**Small molecules identified in dried lemon (Citrus limon)**

Dried lemon was extracted and analysed by liquid chromatography with tandem mass spectrometry, with compounds named by matching fragment spectra to reference libraries. Lemons, especially their peel, are rich in coumarins and furanocoumarins alongside the citric acid that gives them their sourness.

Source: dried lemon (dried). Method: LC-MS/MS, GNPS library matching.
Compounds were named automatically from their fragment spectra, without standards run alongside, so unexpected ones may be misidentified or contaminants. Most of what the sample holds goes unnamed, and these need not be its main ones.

Citric acid
Citropten
Heraclenol
Herniarin
Isopimpinellin
Oxypeucedanin

Most names are coumarins (citropten, herniarin) or furanocoumarins (isopimpinellin, oxypeucedanin, heraclenol), a class well known from lemon and other citrus peels. Citric acid is the dominant organic acid of lemon.